**DPF2 Double PHD fingers 2 in Sus scrofa**

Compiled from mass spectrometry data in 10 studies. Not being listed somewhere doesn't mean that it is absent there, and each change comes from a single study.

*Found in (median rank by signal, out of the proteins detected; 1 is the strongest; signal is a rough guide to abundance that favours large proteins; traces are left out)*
  peripheral blood mononuclear cells	rank 1900 of 2800 (1 study)
  granulosa cells	rank 2300 of 4300 (1 study)
  pancreatic ductal organoids	rank 3300 of 8300 (1 study)
  duodenum	rank 2300 of 3500 (1 study)
  endometrium	rank 2800 of 5100 (1 study)
  pancreas	rank 3500 of 6500 (2 studies, 3400 to 3700)
  lung	rank 3000 of 4600 (1 study)
  lung	rank 3800 of 6100 (1 study)
  pituitary gland	rank 4200 of 6400 (1 study)